== Armadillo repeat containing 10 (ARMC10) in Felis catus [A0A5F5XIQ6] ==

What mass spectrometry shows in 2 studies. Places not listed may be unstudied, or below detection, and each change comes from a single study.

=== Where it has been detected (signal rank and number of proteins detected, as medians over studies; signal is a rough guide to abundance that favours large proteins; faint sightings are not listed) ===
* connective tissue | no. 620 of 1800 (1 study)
* skeletal muscle | no. 1300 of 2100 (1 study)
* oocytes | no. 1900 of 3200 (1 study)